## Danio rerio Paraoxonase (pon2)

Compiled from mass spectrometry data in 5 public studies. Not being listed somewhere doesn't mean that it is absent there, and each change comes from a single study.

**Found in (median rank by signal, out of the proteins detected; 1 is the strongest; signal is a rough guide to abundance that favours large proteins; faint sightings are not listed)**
  liver: no. 1400 of 5200 (1 study)
  endothelial cells: no. 1300 of 2000 (1 study)
  larval trunk: no. 2500 of 5700 (1 study)
  embryo: no. 2200 of 3800 (1 study)

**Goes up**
  zebrafish PAC2 embryonic cell line cultured cells | day 14 (stationary phase) vs day 8 (exponential phase) | 1.9x (n=4)
  zebrafish PAC2 embryonic cell line cultured cells | day 28 (late stationary phase) vs day 4 (early exponential phase) | 4.5x (n=3)
  zebrafish PAC2 embryonic cell line cultured cells | day 18 (early stationary phase) vs day 7 (mid-exponential phase) | 3.6x (n=3)